Fjoh_2540 (Cytochrome C oxidase Cbb3) in Flavobacterium johnsoniae

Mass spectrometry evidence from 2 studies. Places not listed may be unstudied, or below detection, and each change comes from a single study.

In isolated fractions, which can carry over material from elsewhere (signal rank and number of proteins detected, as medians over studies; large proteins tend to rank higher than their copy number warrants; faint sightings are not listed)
* cultured cells, outer membrane  rank 360 of 1800 (1 study)
* cultured cells, membranes  rank 410 of 1800 (1 study)
* cultured cells, soluble fraction  rank 700 of 2400 (1 study)